E3 ubiquitin-protein ligase listerin (ltn1) in Danio rerio

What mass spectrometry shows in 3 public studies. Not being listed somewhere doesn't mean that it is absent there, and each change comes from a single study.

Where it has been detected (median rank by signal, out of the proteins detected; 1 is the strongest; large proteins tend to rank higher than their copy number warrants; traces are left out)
gastrointestinal tract: no. 830 of 1700 (1 study)
liver: no. 3700 of 5200 (1 study)
PAC2 cells: no. 4300 of 6400 (1 study)